Title: Glycosylphosphatidylinositol anchor biosynthesis protein 11 (GPI11) in Saccharomyces cerevisiae

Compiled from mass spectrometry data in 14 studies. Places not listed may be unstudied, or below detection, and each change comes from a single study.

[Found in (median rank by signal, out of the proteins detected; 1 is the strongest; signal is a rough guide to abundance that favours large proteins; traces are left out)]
• cultured cells — rank 2400 of 4000 (11 studies, middle half 2100 to 2600)

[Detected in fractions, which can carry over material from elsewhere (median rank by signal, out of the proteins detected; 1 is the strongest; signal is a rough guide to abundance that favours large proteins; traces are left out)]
• cultured cells, vacuolar membrane — rank 720 of 2600 (1 study)

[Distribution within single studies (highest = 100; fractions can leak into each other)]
• fractions of cultured cells: 6,000 g pellet 100, 3,000 g pellet 69, 1,000 g pellet 51, 12,000 g pellet 46, down to 24,000 g pellet 15

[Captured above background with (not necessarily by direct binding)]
• Pwp2-GFP pull-down vs GFP alone, both with b2-DHFR clogger induced, in GFP-Trap pull-downs from baker's yeast cells: quantified only in Pwp2 clogger (n=4)